**Escherichia coli pdeG (Probable cyclic di-GMP phosphodiesterase PdeG) [P75995]**

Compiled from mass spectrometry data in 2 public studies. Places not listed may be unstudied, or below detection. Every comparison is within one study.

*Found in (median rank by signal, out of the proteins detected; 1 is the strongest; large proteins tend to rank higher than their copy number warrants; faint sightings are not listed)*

* cultured cells; #1400 of 2200 (1 study)
* biofilm; #1700 of 2500 (1 study)

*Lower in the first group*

* hfq deletion vs wild type, in Escherichia coli K-12 MG1655 cells grown in Gutnick minimal medium and nitrogen-starved for 24 h: 3× (n=3)